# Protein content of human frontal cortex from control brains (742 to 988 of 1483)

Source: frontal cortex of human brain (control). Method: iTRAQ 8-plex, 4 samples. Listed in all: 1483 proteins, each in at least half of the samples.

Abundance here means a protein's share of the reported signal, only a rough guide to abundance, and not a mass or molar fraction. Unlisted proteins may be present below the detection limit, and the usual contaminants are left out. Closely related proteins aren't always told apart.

gene,protein,share (%)
ATP5MJ,"ATP synthase F(0) complex subunit j, mitochondrial",0.014
ARRB1,Beta-arrestin-1,0.014
ACLY,ATP-citrate synthase,0.014
PPME1,Protein phosphatase methylesterase 1,0.014
NDUFA2,NADH dehydrogenase [ubiquinone] 1 alpha subcomplex subunit 2,0.013
PDE2A,"cGMP-dependent 3',5'-cyclic phosphodiesterase",0.013
PSME1,Proteasome activator complex subunit 1,0.013
RPS12,Small ribosomal subunit protein eS12,0.013
S100A9,Protein S100-A9,0.013
LANCL2,LanC-like protein 2,0.013
KHSRP,Far upstream element-binding protein 2,0.013
UQCR10,Cytochrome b-c1 complex subunit 9,0.013
NDUFA10,"NADH dehydrogenase [ubiquinone] 1 alpha subcomplex subunit 10, mitochondrial",0.013
LGALSL,Galectin-related protein,0.013
ANKS1B,Ankyrin repeat and sterile alpha motif domain-containing protein 1B,0.013
PYGM,"Glycogen phosphorylase, muscle form",0.013
SH3BGRL2,SH3 domain-binding glutamic acid-rich-like protein 2,0.013
CMPK1,UMP-CMP kinase,0.013
HYOU1,Hypoxia up-regulated protein 1,0.013
FN3K,Fructosamine-3-kinase,0.013
PFDN1,Prefoldin subunit 1,0.013
RAB14,Ras-related protein Rab-14,0.013
SCG5,Neuroendocrine protein 7B2,0.013
YARS1,"Tyrosine--tRNA ligase, cytoplasmic",0.013
C1QB,Complement C1q subcomponent subunit B,0.013
OMG,Oligodendrocyte-myelin glycoprotein,0.013
ANXA7,Annexin A7,0.013
CDK5,Cyclin-dependent kinase 5,0.013
HAPLN1,Hyaluronan and proteoglycan link protein 1,0.013
TAGLN2,Transgelin-2,0.013
S100A11,Protein S100-A11,0.013
PRELP,Prolargin,0.013
TTYH1,Protein tweety homolog 1,0.013
LASP1,LIM and SH3 domain protein 1,0.013
VAPB,Vesicle-associated membrane protein-associated protein B/C,0.013
NEBL,Nebulette,0.013
HDHD2,Haloacid dehalogenase-like hydrolase domain-containing protein 2,0.013
DNAJC6,Auxilin,0.013
PAK1,Serine/threonine-protein kinase PAK 1,0.013
PVALB,Parvalbumin alpha,0.012
ASRGL1,Isoaspartyl peptidase/L-asparaginase,0.012
AK4,"Adenylate kinase 4, mitochondrial",0.012
CEP170B,Centrosomal protein of 170 kDa protein B,0.012
FNDC1,Fibronectin type III domain-containing protein 1,0.012
TXNL1,Thioredoxin-like protein 1,0.012
NIPSNAP1,Protein NipSnap homolog 1,0.012
TPD52L2,Tumor protein D54,0.012
KIF21A,Kinesin-like protein KIF21A,0.012
QPRT,Nicotinate-nucleotide pyrophosphorylase [carboxylating],0.012
GRB2,Growth factor receptor-bound protein 2,0.012
CYB5R3,NADH-cytochrome b5 reductase 3,0.012
PALS2,Protein PALS2,0.012
SLC4A4,Electrogenic sodium bicarbonate cotransporter 1,0.012
CD44,CD44 antigen,0.012
CTNND1,Catenin delta-1,0.012
STAM,Signal transducing adapter molecule 1,0.012
TXNDC17,Thioredoxin domain-containing protein 17,0.012
PDXP,Chronophin,0.012
HNRNPA3,Heterogeneous nuclear ribonucleoprotein A3,0.012
FIS1,Mitochondrial fission 1 protein,0.012
PAFAH1B1,Platelet-activating factor acetylhydrolase IB subunit beta,0.012
COX7C,"Cytochrome c oxidase subunit 7C, mitochondrial",0.012
DLG1,Disks large homolog 1,0.012
MINK1,Misshapen-like kinase 1,0.012
MTCL3,Microtubule cross-linking factor 3,0.012
MTURN,Maturin,0.011
ACADVL,"Very long-chain specific acyl-CoA dehydrogenase, mitochondrial",0.011
VCL,Vinculin,0.011
ROCK2,Rho-associated protein kinase 2,0.011
ILF2,Interleukin enhancer-binding factor 2,0.011
COPS2,COP9 signalosome complex subunit 2,0.011
LONP1,"Lon protease homolog, mitochondrial",0.011
PGLS,6-phosphogluconolactonase,0.011
HOMER1,Homer protein homolog 1,0.011
SFXN5,Sideroflexin-5,0.011
ATP2B4,Plasma membrane calcium-transporting ATPase 4,0.011
PRKCG,Protein kinase C gamma type,0.011
GANAB,Neutral alpha-glucosidase AB,0.011
MYDGF,Myeloid-derived growth factor,0.011
NAMPT,Nicotinamide phosphoribosyltransferase,0.011
CTTN,Src substrate cortactin,0.011
RPS8,Small ribosomal subunit protein eS8,0.011
SH3BGRL,Adapter SH3BGRL,0.011
USP7,Ubiquitin carboxyl-terminal hydrolase 7,0.011
TUBB8,Tubulin beta-8 chain,0.011
RACK1,Small ribosomal subunit protein RACK1,0.011
UBXN6,UBX domain-containing protein 6,0.011
SSB,Lupus La protein,0.011
TNPO2/TNPO1,Transportin-2,0.011
SYNCRIP,Heterogeneous nuclear ribonucleoprotein Q,0.011
SERPINA3,Alpha-1-antichymotrypsin,0.011
RDX,Radixin,0.011
RPS2,Small ribosomal subunit protein uS5,0.011
ERP44,Endoplasmic reticulum resident protein 44,0.011
RAB18,Ras-related protein Rab-18,0.011
SGTB,Small glutamine-rich tetratricopeptide repeat-containing protein beta,0.011
ARHGEF4,Rho guanine nucleotide exchange factor 4,0.011
NTM,Neurotrimin,0.011
SLC44A2,Choline transporter-like protein 2,0.011
NDUFA12,NADH dehydrogenase [ubiquinone] 1 alpha subcomplex subunit 12,0.011
SARS1,"Serine--tRNA ligase, cytoplasmic",0.011
G6PD,Glucose-6-phosphate 1-dehydrogenase,0.011
ANXA1,Annexin A1,0.011
ENOPH1,Enolase-phosphatase E1,0.011
OGDHL,"2-oxoglutarate dehydrogenase-like, mitochondrial",0.011
GNB4,Guanine nucleotide-binding protein subunit beta-4,0.011
MTPN,Myotrophin,0.01
CFL2,Cofilin-2,0.01
HNRNPA1/HNRNPA1L3/HNRNPA1L2,Heterogeneous nuclear ribonucleoprotein A1,0.01
PSMA5,Proteasome subunit alpha type-5,0.01
ACO1,Cytoplasmic aconitate hydratase,0.01
MAP4,Microtubule-associated protein 4,0.01
DTNA/DTNB,Dystrobrevin alpha,0.01
SERPINB6,Serpin B6,0.01
ATP6V1G1,V-type proton ATPase subunit G 1,0.01
ANXA11,Annexin A11,0.01
PHPT1,14 kDa phosphohistidine phosphatase,0.01
STUM,Protein stum homolog,0.01
RAP2A/RAP2C,Ras-related protein Rap-2a,0.01
CUTA,Protein CutA,0.01
ARPC4,Actin-related protein 2/3 complex subunit 4,0.01
MTCH2,Mitochondrial carrier homolog 2,0.01
AAK1,AP2-associated protein kinase 1,0.01
PLPBP,Pyridoxal phosphate homeostasis protein,0.01
ABHD10,"Palmitoyl-protein thioesterase ABHD10, mitochondrial",0.01
PITPNA,Phosphatidylinositol transfer protein alpha isoform,0.01
GARS1,Glycine--tRNA ligase,0.01
GRM3,Metabotropic glutamate receptor 3,0.01
AP1G1,AP-1 complex subunit gamma-1,0.01
PSMB5,Proteasome subunit beta type-5,0.01
EEF1B2,Elongation factor 1-beta,0.0099
NHERF1,Na(+)/H(+) exchange regulatory cofactor NHE-RF1,0.0099
TTN,Titin,0.0098
H1-4,Histone H1.4,0.0098
ETFB,Electron transfer flavoprotein subunit beta,0.0097
PLCD1,"1-phosphatidylinositol 4,5-bisphosphate phosphodiesterase delta-1",0.0097
PRKACA,cAMP-dependent protein kinase catalytic subunit alpha,0.0097
TTR,Transthyretin,0.0097
PIP5K1C,Phosphatidylinositol 4-phosphate 5-kinase type-1 gamma,0.0097
KIF2A,Kinesin-like protein KIF2A,0.0097
PSMA4,Proteasome subunit alpha type-4,0.0095
HAPLN4,Hyaluronan and proteoglycan link protein 4,0.0095
RAP1GAP,Rap1 GTPase-activating protein 1,0.0095
DYNC1I1,Cytoplasmic dynein 1 intermediate chain 1,0.0095
SYNE1,Nesprin-1,0.0094
STMN2,Stathmin-2,0.0094
SHTN1,Shootin-1,0.0094
UBA6,Ubiquitin-like modifier-activating enzyme 6,0.0094
FLOT2,Flotillin-2,0.0093
SMC1A,Structural maintenance of chromosomes protein 1A,0.0093
NDUFB9,NADH dehydrogenase [ubiquinone] 1 beta subcomplex subunit 9,0.0093
RAB3C,Ras-related protein Rab-3C,0.0091
PIP4K2C,Phosphatidylinositol 5-phosphate 4-kinase type-2 gamma,0.0091
PSMD4,26S proteasome non-ATPase regulatory subunit 4,0.009
MAT2B,Methionine adenosyltransferase 2 subunit beta,0.009
NAP1L1,Nucleosome assembly protein 1-like 1,0.009
TCEAL5/TCEAL3/TCEAL6,Transcription elongation factor A protein-like 5,0.009
CAMK1D,Calcium/calmodulin-dependent protein kinase type 1D,0.009
TRIM3,Tripartite motif-containing protein 3,0.009
NRXN3,Neurexin-3,0.009
NDEL1,Nuclear distribution protein nudE-like 1,0.0089
PSMD12,26S proteasome non-ATPase regulatory subunit 12,0.0089
SCAMP5,Secretory carrier-associated membrane protein 5,0.0089
GPD1L,Glycerol-3-phosphate dehydrogenase 1-like protein,0.0089
PPP5C,Serine/threonine-protein phosphatase 5,0.0089
SRM,Spermidine synthase,0.0088
EIF3A,Eukaryotic translation initiation factor 3 subunit A,0.0088
GSS,Glutathione synthetase,0.0088
DPP10,Inactive dipeptidyl peptidase 10,0.0088
ATCAY,Caytaxin,0.0088
IPO5,Importin-5,0.0087
AHSA1,Activator of 90 kDa heat shock protein ATPase homolog 1,0.0087
NUDT2,Bis(5'-nucleosyl)-tetraphosphatase [asymmetrical],0.0086
BAG6,Large proline-rich protein BAG6,0.0086
FKBP1A,Peptidyl-prolyl cis-trans isomerase FKBP1A,0.0086
CP,Ceruloplasmin,0.0086
PPP3CB,Serine/threonine-protein phosphatase 2B catalytic subunit beta isoform,0.0085
CD99L2,CD99 antigen-like protein 2,0.0085
SNTA1,Alpha-1-syntrophin,0.0085
ESYT1,Extended synaptotagmin-1,0.0085
PLXNA4,Plexin-A4,0.0084
NDUFS7,"NADH dehydrogenase [ubiquinone] iron-sulfur protein 7, mitochondrial",0.0084
USP9X/USP9Y,Ubiquitin carboxyl-terminal hydrolase 9X,0.0083
HARS1,"Histidine--tRNA ligase, cytoplasmic",0.0082
RTRAF,"RNA transcription, translation and transport factor protein",0.0082
SLC16A1,Monocarboxylate transporter 1,0.0082
CASKIN1,Caskin-1,0.0082
MFN2,Mitofusin-2,0.0082
DMTN,Dematin,0.0082
CORO2B,Coronin-2B,0.0082
IDH1,Isocitrate dehydrogenase [NADP] cytoplasmic,0.0082
HSPB6,Heat shock protein beta-6,0.0081
SDHB,"Succinate dehydrogenase [ubiquinone] iron-sulfur subunit, mitochondrial",0.0081
PSMC3,26S proteasome regulatory subunit 6A,0.0081
PPT1,Palmitoyl-protein thioesterase 1,0.0081
PCYT2,Ethanolamine-phosphate cytidylyltransferase,0.0081
CADM1,Cell adhesion molecule 1,0.0081
SMS,Spermine synthase,0.008
CRK,Adapter molecule crk,0.008
SRP9,Signal recognition particle 9 kDa protein,0.008
CAPN1,Calpain-1 catalytic subunit,0.008
DDX39B,Spliceosome RNA helicase DDX39B,0.008
ARL3,ADP-ribosylation factor-like protein 3,0.008
PSMD14,26S proteasome non-ATPase regulatory subunit 14,0.008
SUGT1,Protein SGT1 homolog,0.0079
PCBD1,Pterin-4-alpha-carbinolamine dehydratase,0.0079
PPM1F,Protein phosphatase 1F,0.0079
CSNK2A1,Casein kinase II subunit alpha,0.0079
CORO1C,Coronin-1C,0.0078
NQO1,NAD(P)H dehydrogenase [quinone] 1,0.0078
NDUFA7,NADH dehydrogenase [ubiquinone] 1 alpha subcomplex subunit 7,0.0078
CELF2,CUGBP Elav-like family member 2,0.0078
TPM2,Tropomyosin beta chain,0.0078
SLC4A10,Sodium-driven chloride bicarbonate exchanger,0.0078
CUL3,Cullin-3,0.0078
MACF1,"Microtubule-actin cross-linking factor 1, isoforms 1/2/3/4/5",0.0077
RPS15A,Small ribosomal subunit protein uS8,0.0077
RPH3A,Rabphilin-3A,0.0077
MGLL,Monoglyceride lipase,0.0077
DYNC1LI2,Cytoplasmic dynein 1 light intermediate chain 2,0.0077
ANK3,Ankyrin-3,0.0077
WDR48,WD repeat-containing protein 48,0.0076
RPL10A,Large ribosomal subunit protein uL1,0.0076
HGS,Hepatocyte growth factor-regulated tyrosine kinase substrate,0.0076
EPHX1,Epoxide hydrolase 1,0.0076
GNAI1,Guanine nucleotide-binding protein G(i) subunit alpha-1,0.0075
GGCT,Gamma-glutamylcyclotransferase,0.0075
MYH14,Myosin-14,0.0075
PPFIA3,Liprin-alpha-3,0.0075
VARS1,Valine--tRNA ligase,0.0075
CASK,Peripheral plasma membrane protein CASK,0.0075
STUB1,E3 ubiquitin-protein ligase CHIP,0.0075
HEPACAM,Hepatic and glial cell adhesion molecule,0.0075
SNX3,Sorting nexin-3,0.0074
AASDHPPT,L-aminoadipate-semialdehyde dehydrogenase-phosphopantetheinyl transferase,0.0074
MADD,MAP kinase-activating death domain protein,0.0074
ARL8A,ADP-ribosylation factor-like protein 8A,0.0073
IGLC3/IGLC2/IGLC1/…,Immunoglobulin lambda constant 3,0.0073
SHANK3,SH3 and multiple ankyrin repeat domains protein 3,0.0073
MVP,Major vault protein,0.0073
DDX5,Probable ATP-dependent RNA helicase DDX5,0.0073
OPTN,Optineurin,0.0072
ATP2B3,Plasma membrane calcium-transporting ATPase 3,0.0072
EPRS1,Bifunctional glutamate/proline--tRNA ligase,0.0072
NECAB1,N-terminal EF-hand calcium-binding protein 1,0.0072
MTCH1,Mitochondrial carrier homolog 1,0.0071
GNAS,Guanine nucleotide-binding protein G(s) subunit alpha isoforms short,0.0071